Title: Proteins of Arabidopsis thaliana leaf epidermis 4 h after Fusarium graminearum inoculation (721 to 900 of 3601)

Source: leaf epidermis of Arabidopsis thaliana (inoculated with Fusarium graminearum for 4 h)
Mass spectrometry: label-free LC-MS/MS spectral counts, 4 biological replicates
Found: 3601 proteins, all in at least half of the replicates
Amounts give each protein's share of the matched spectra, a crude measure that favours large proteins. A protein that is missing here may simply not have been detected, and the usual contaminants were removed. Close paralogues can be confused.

Mitochondrial outer membrane protein porin 1 (VDAC1) [Q9SRH5]: 390 ppm; Annexin D4 (ANN4) [Q9ZVJ6]: 390 ppm; Probable glutathione peroxidase 2 (GPX2) [O04922]: 390 ppm; Protein KINESIN LIGHT CHAIN-RELATED 1 (KLCR1) [O81629]: 390 ppm; FAM10 family protein At4g22670 (At4g22670) [Q93YR3]: 390 ppm; Eukaryotic translation initiation factor 3 subunit C (TIF3C1) [O49160]: 390 ppm; 2-Cys peroxiredoxin BAS1-like, chloroplastic (At5g06290) [Q9C5R8]: 390 ppm; Probable plastid-lipid-associated protein 4, chloroplastic (PAP4) [Q9LU85]: 390 ppm; Ribulose-5-phosphate-3-epimerase, chloroplastic (RPE) [Q9SAU2]: 390 ppm; Gamma carbonic anhydrase 2, mitochondrial (GAMMACA2) [Q9C6B3]: 390 ppm.
Auxin transport protein BIG (BIG) [Q9SRU2]: 390 ppm; Calcium-dependent protein kinase 3 (CPK3) [Q42479]: 390 ppm; Superoxide dismutase [Mn] 1, mitochondrial (MSD1) [O81235]: 390 ppm; 26S proteasome regulatory subunit S10B homolog B (RPT4B) [Q9MAK9]: 390 ppm, detected in 3 of 4; V-type proton ATPase subunit H (VHA-H) [Q9LX65]: 390 ppm; Serine/threonine-protein phosphatase 2A 65 kDa regulatory subunit A beta isoform (PP2AA2) [Q38950]: 390 ppm; Thioredoxin reductase 2 (NTR2) [Q39242]: 390 ppm; Beta-hexosaminidase 1 (HEXO1) [A7WM73]: 390 ppm; NAD(P)-binding Rossmann-fold superfamily protein (At4g18810) [AT4G18810]: 390 ppm; Coatomer subunit alpha-1 (At1g62020) [Q94A40]: 390 ppm.
Large ribosomal subunit protein bL12cz (RPL12A) [P36210]: 390 ppm; Probable plastid-lipid-associated protein 12, chloroplastic (PAP12) [Q8LAP6]: 390 ppm; Probable methyltransferase PMT2 (At1g26850) [B9DFI7]: 390 ppm; 26S proteasome non-ATPase regulatory subunit 6 homolog (RPN7) [Q93Y35]: 390 ppm; Proteasome subunit alpha type-6-B (PAA2) [O81147]: 390 ppm; Lactoylglutathione lyase (At1g08110) [Q8H0V3]: 390 ppm; Small ribosomal subunit protein uS13z/uS13y/uS13x (RPS18A) [P34788]: 390 ppm; 26S proteasome regulatory subunit 6A homolog A (RPT5A) [Q9SEI2]: 390 ppm; Beta-adaptin-like protein C (BETAC-AD) [O81742]: 380 ppm; Probable xyloglucan endotransglucosylase/hydrolase protein 6 (XTH6) [Q8LF99]: 380 ppm.
Acetyl-coenzyme A carboxylase carboxyl transferase subunit beta, chloroplastic (accD) [P56765]: 380 ppm; Alpha-soluble NSF attachment protein 2 (ASNAP2) [Q9SPE6]: 380 ppm; NADH dehydrogenase [ubiquinone] 1 alpha subcomplex subunit 13-A (MEE4) [Q8RWA7]: 380 ppm; Importin subunit alpha-2 (IMPA2) [F4JL11]: 370 ppm; Calcium-dependent lipid-binding protein (CLB) [Q9LEX1]: 370 ppm; NADH-cytochrome b5 reductase-like protein (CBR2) [P83291]: 370 ppm; Proton pump-interactor 1 (PPI1) [O23144]: 370 ppm; Dihydropyrimidine dehydrogenase (NADP(+)), chloroplastic (PYD1) [Q9LVI9]: 370 ppm; Myrosinase-binding protein 1 (MBP1) [Q9SAV0]: 370 ppm; Apoptosis inhibitory protein 5 (API5) (At2g34040) [AT2G34040]: 370 ppm.
Probable NADH dehydrogenase [ubiquinone] 1 alpha subcomplex subunit 5, mitochondrial (At5g52840) [Q9FLX7]: 370 ppm; Photosynthetic NDH subunit of lumenal location 5, chloroplastic (PNSL5) [Q9ASS6]: 370 ppm; NADH dehydrogenase [ubiquinone] iron-sulfur protein 2 (NAD7) [P93306]: 370 ppm; Molybdenum cofactor sulfurase family protein (At5g44720) [AT5G44720]: 370 ppm; ATP-citrate synthase beta chain protein 2 (ACLB-2) [Q9FGX1]: 370 ppm; Glutamate-1-semialdehyde 2,1-aminomutase 1, chloroplastic (GSA1) [P42799]: 370 ppm; Phragmoplastin DRP1A (DRP1A) [P42697]: 370 ppm; NADH dehydrogenase [ubiquinone] iron-sulfur protein 7, mitochondrial (At5g11770) [Q42577]: 370 ppm; Ribosome-recycling factor, chloroplastic (RRF) [Q9M1X0]: 370 ppm; Ras-related protein RABA4a (RABA4A) [Q9FJN8]: 370 ppm.
Pectinesterase/pectinesterase inhibitor 3 (PME3) [O49006]: 370 ppm; PGR5-like protein 1A, chloroplastic (PGRL1A) [Q8H112]: 370 ppm; Acid beta-fructofuranosidase 3, vacuolar (BFRUCT3) [Q43348]: 370 ppm; Prohibitin-1, mitochondrial (PHB1) [O49460]: 370 ppm; Histidine--tRNA ligase, cytoplasmic (At3g02760) [F4IYF8]: 370 ppm; Glutathione S-transferase DHAR2 (DHAR2) [Q9FRL8]: 370 ppm; Uridine 5'-monophosphate synthase (PYRE-F) [Q42586]: 370 ppm; Glutamine--tRNA ligase, cytoplasmic (OVA9) [Q8W4F3]: 370 ppm; Beta-amylase 3, chloroplastic (BAM3) [O23553]: 370 ppm; Cytochrome P450 83B1 (CYP83B1) [O65782]: 370 ppm.
Membrane-associated protein VIPP1, chloroplastic (VIPP1) [O80796]: 370 ppm; Caffeoyl-CoA O-methyltransferase 1 (CCOAOMT1) [O49499]: 370 ppm; Sorting nexin 1 (SNX1) [Q9FG38]: 370 ppm; Chaperonin CPN60-like 2, mitochondrial (At3g13860) [Q93ZM7]: 370 ppm; Elongation factor 1-beta 2 (At5g19510) [Q9SCX3]: 370 ppm; Peroxisomal fatty acid beta-oxidation multifunctional protein MFP2 (MFP2) [Q9ZPI5]: 370 ppm; Small ribosomal subunit protein uS15z (RPS13A) [P59223]: 370 ppm; ATP synthase subunit gamma, mitochondrial (ATPC) [Q96250]: 370 ppm; Peroxisomal fatty acid beta-oxidation multifunctional protein AIM1 (AIM1) [Q9ZPI6]: 370 ppm; Protein REDUCED CHLOROPLAST COVERAGE 2 (REC2) [F4JKH6]: 360 ppm.
Calcium-transporting ATPase 1, endoplasmic reticulum-type (ECA1) [P92939]: 360 ppm; Thioredoxin-like protein CDSP32, chloroplastic (CDSP32) [Q9SGS4]: 360 ppm; Cytochrome b6-f complex subunit 4 (petD) [P56774]: 360 ppm; Inositol hexakisphosphate and diphosphoinositol-pentakisphosphate kinase VIP1 (VIP1) [F4J8C6]: 360 ppm; Proteasome subunit beta type-4 (PBG1) [Q7DLR9]: 360 ppm; Small ribosomal subunit protein uS7z (RPS5A) [Q9ZUT9]: 360 ppm; Thylakoid lumenal 17.4 kDa protein, chloroplastic (TL17) [P81760]: 360 ppm; Heat shock 70 kDa protein 7, chloroplastic (HSP70-7) [Q9LTX9]: 360 ppm; HIPL1 protein (HIPL1) [Q9SSG3]: 360 ppm; Acireductone dioxygenase 3 (ARD3) [Q8W108]: 360 ppm.
Ras-related protein RABG3f (RABG3F) [Q9LS94]: 360 ppm, detected in 3 of 4; Protein ASPARTIC PROTEASE IN GUARD CELL 1 (ASPG1) [Q9LS40]: 360 ppm; Small ribosomal subunit protein eS6y (RPS6B) [P51430]: 350 ppm; Fasciclin-like arabinogalactan protein 9 (FLA9) [Q9ZWA8]: 350 ppm; Trans-cinnamate 4-monooxygenase (CYP73A5) [P92994]: 350 ppm; Anthranilate phosphoribosyltransferase, chloroplastic (PAT1) [Q02166]: 350 ppm; Proteasome subunit alpha type-4-A (PAC1) [O81148]: 350 ppm; Patellin-4 (PATL4) [Q94C59]: 350 ppm; Small ribosomal subunit protein uS11z (RPS14A) [Q9SIH0]: 350 ppm; Glutamate--cysteine ligase, chloroplastic (GSH1) [P46309]: 350 ppm.
Acetyl-coenzyme A synthetase, chloroplastic/glyoxysomal (ACS) [B9DGD6]: 350 ppm; Calvin cycle protein CP12-2, chloroplastic (CP12-2) [Q9LZP9]: 350 ppm; Mitochondrial outer membrane protein porin 3 (VDAC3) [Q9SMX3]: 350 ppm; Nucleoside diphosphate kinase III, chloroplastic/mitochondrial (NDPK3) [O49203]: 350 ppm; Phosphoglucan, water dikinase, chloroplastic (GWD3) [Q6ZY51]: 350 ppm; Acyl-CoA-binding domain-containing protein 4 (ACBP4) [Q9MA55]: 350 ppm; Eukaryotic translation initiation factor 3 subunit F (TIF3F1) [O04202]: 350 ppm; Chlorophyll a-b binding protein 6, chloroplastic (LHCA1) [Q01667]: 350 ppm; Indole glucosinolate O-methyltransferase 4 (IGMT4) [Q9LPU8]: 350 ppm; Large ribosomal subunit protein eL13z (RPL13B) [P41127]: 350 ppm.
14-3-3-like protein GF14 omega (GRF2) [Q01525]: 350 ppm; Galactose mutarotase-like superfamily protein (At5g57330) [AT5G57330]: 350 ppm; Coatomer subunit beta'-2 (At1g52360) [Q9C827]: 350 ppm; Acetamidase/Formamidase family protein (At4g37550) [AT4G37550]: 350 ppm; GDSL esterase/lipase At2g03980 (At2g03980) [Q9SIF5]: 350 ppm; Malate dehydrogenase 1, peroxisomal (PMDH1) [O82399]: 350 ppm; Proteasome component (PCI) domain protein (At3g02200) [AT3G02200]: 350 ppm; Tropinone reductase homolog At5g06060 (At5g06060) [Q9LHT0]: 350 ppm; alpha/beta-Hydrolases superfamily protein (At2g32520) [AT2G32520]: 350 ppm; Protein EARLY-RESPONSIVE TO DEHYDRATION 7, chloroplastic (ERD7) [O48832]: 350 ppm.
Calreticulin-3 (CRT3) [O04153]: 350 ppm; Protein transport protein SEC23 F (SEC23F) [Q8VXX0]: 340 ppm; Non-specific lipid transfer protein GPI-anchored 6 (LTPG6) [F4I082]: 340 ppm; ATP-dependent Clp protease ATP-binding subunit CLPT1, chloroplastic (CLPT1) [Q93WL3]: 340 ppm; Uncharacterized oxidoreductase At1g06690, chloroplastic (At1g06690) [Q94A68]: 340 ppm; Cytochrome b5 isoform E (CYTB5-E) [Q42342]: 340 ppm; L-arabinokinase (ARA1) [O23461]: 340 ppm; Eukaryotic translation initiation factor 3 subunit B (TIF3B1) [Q9C5Z1]: 340 ppm; Subtilisin-like protease SBT1.7 (SBT1.7) [O65351]: 340 ppm; Beta-galactosidase 2 (BGAL2) [Q9LFA6]: 340 ppm.
DEAD-box ATP-dependent RNA helicase 38 (RH38) [Q93ZG7]: 340 ppm; Probable protein phosphatase 2C 20 (PPC3-1.2) [Q9SIU8]: 340 ppm; Cathepsin B-like protease 3 (CATHB3) [Q94K85]: 340 ppm; Nucleic acid-binding, OB-fold-like protein (At2g40660) [AT2G40660]: 340 ppm; Glutaredoxin-C2 (GRXC2) [Q9FNE2]: 330 ppm; Remorin (DBP) [O80837]: 330 ppm; Alpha-galactosidase 2 (AGAL2) [Q8RX86]: 330 ppm; NADH--cytochrome b5 reductase 1 (CBR1) [Q9ZNT1]: 330 ppm; Small ribosomal subunit protein eS12z (RPS12A) [Q9S9P1]: 330 ppm; DPP6 N-terminal domain-like protein (At1g21680) [AT1G21680]: 330 ppm.
Glutathione S-transferase U27 (GSTU27) [Q9LZG7]: 330 ppm; Heat shock 70 kDa protein 17 (HSP70-17) [F4JMJ1]: 330 ppm; Prolyl oligopeptidase family protein (At1g76140) [AT1G76140]: 330 ppm; BEACH domain-containing protein C2 (BCHC2) [F4IG73]: 330 ppm; Vegetative storage protein 2 (VSP2) [O82122]: 330 ppm; Jacalin-related lectin 23 (JAL23) [O80948]: 330 ppm; Ubiquitin domain-containing protein DSK2b (DSK2B) [Q9SII8]: 330 ppm; Protein TIC 40, chloroplastic (TIC40) [Q9FMD5]: 330 ppm; TSA1-like protein (NAI2) [Q9LSB4]: 330 ppm; Mitochondrial outer membrane protein porin 2 (VDAC2) [Q9FJX3]: 330 ppm.
S-adenosyl-L-methionine-dependent methyltransferases superfamily protein (At1g55450) [AT1G55450]: 330 ppm; NAD(P)H dehydrogenase (quinone) FQR1 (FQR1) [Q9LSQ5]: 330 ppm; Prolyl oligopeptidase family protein (At1g50380) [AT1G50380]: 330 ppm; Uncharacterized GPI-anchored protein At1g61900 (At1g61900) [Q8GUI4]: 330 ppm; Arginine--tRNA ligase, chloroplastic/mitochondrial (EMB1027) [O23247]: 330 ppm; cytochrome P450, family 96, subfamily A, polypeptide 4 (At5g52320) [AT5G52320]: 330 ppm; Isopentenyl-diphosphate Delta-isomerase II, chloroplastic (IPP2) [Q42553]: 330 ppm; Peroxidase 42 (PER42) [Q9SB81]: 330 ppm; Ribulose bisphosphate carboxylase small subunit 1B, chloroplastic (RBCS-1B) [P10796]: 330 ppm; Probable LRR receptor-like serine/threonine-protein kinase At1g53430 (At1g53430) [C0LGG8]: 330 ppm.
Ferritin-1, chloroplastic (FER1) [Q39101]: 330 ppm; Clustered mitochondria protein (FMT) [F4J5S1]: 330 ppm; Glyceraldehyde-3-phosphate dehydrogenase GAPA2, chloroplastic (GAPA2) [Q9LPW0]: 330 ppm; Ubiquitin-like modifier-activating enzyme 5 (At1g05350) [O23034]: 330 ppm; Thioredoxin H5 (TRX5) [Q39241]: 330 ppm; Probable pectin methylesterase CGR2 (CGR2) [Q9M2Y6]: 330 ppm; Hypersensitive-induced response protein 3 (HIR3) [Q9SRH6]: 330 ppm; Probable fructokinase-6, chloroplastic (At1g66430) [Q9C524]: 330 ppm; NADH dehydrogenase [ubiquinone] 1 alpha subcomplex subunit 6 (At3g12260) [Q9LHI0]: 320 ppm; Phenylalanine--tRNA ligase beta subunit, cytoplasmic (At1g72550) [Q9SGE9]: 320 ppm.
Peptide methionine sulfoxide reductase B2, chloroplastic (MSRB2) [Q9C5C8]: 320 ppm; Phospholipid hydroperoxide glutathione peroxidase 1, chloroplastic (GPX1) [P52032]: 320 ppm; Bifunctional D-cysteine desulfhydrase/1-aminocyclopropane-1-carboxylate deaminase, mitochondrial (DCD) [F4HYF3]: 320 ppm; Bifunctional protein FolD 2 (FOLD2) [Q9LHH7]: 320 ppm; Thioesterase superfamily protein (At2g22230) [AT2G22230]: 320 ppm; Mitochondrial carnitine/acylcarnitine carrier-like protein (BOU) [Q93XM7]: 320 ppm; Large ribosomal subunit protein uL3c (RPL3A) [Q9SKX4]: 320 ppm; ABC transporter C family member 14 (ABCC14) [Q9LZJ5]: 320 ppm; Arginine decarboxylase 2 (ADC2) [O23141]: 320 ppm; Glutathione S-transferase family protein (At4g19880) [AT4G19880]: 320 ppm.
ADP-ribosylation factor-like protein 8a (ARL8A) [Q8VY57]: 320 ppm; Ras-related protein RABB1c (RABB1C) [P92963]: 320 ppm; 4-coumarate--CoA ligase-like 7 (4CLL7) [Q9M0X9]: 320 ppm; Large ribosomal subunit protein eL14y (RPL14B) [Q9T043]: 320 ppm; Superoxide dismutase [Cu-Zn] 1 (CSD1) [P24704]: 320 ppm; Uncharacterized protein At3g61260 (At3g61260) [Q9M2D8]: 320 ppm; SMAD/FHA domain-containing protein (At2g21530) [AT2G21530]: 310 ppm; Phospholipase A1-IIdelta (At2g42690) [Q9SJI7]: 310 ppm; Acetyl-CoA acetyltransferase 2 (ACCT2) [Q8S4Y1]: 310 ppm; Histidinol dehydrogenase, chloroplastic (HISN8) [Q9C5U8]: 310 ppm.